# Akkermansia muciniphila Amuc_0242 Pseudouridine synthase

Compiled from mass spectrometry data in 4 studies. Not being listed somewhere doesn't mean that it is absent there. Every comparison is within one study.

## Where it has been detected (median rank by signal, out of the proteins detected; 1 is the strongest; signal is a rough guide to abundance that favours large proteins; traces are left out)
* cultured cells | no. 260 of 1100 (2 studies, 74 to 450)
* feces (Mus musculus with Bacteroides caecimuris with Akkermansia muciniphila) | no. 880 of 3900 (1 study)

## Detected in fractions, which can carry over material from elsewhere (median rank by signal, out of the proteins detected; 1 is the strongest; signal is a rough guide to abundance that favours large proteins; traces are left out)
* cultured cells, extracellular vesicles | no. 96 of 1200 (1 study)

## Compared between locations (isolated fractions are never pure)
* secreted fractions of Akkermansia muciniphila culture medium; extracellular vesicles vs EV-free supernatant: 38x higher (n=3)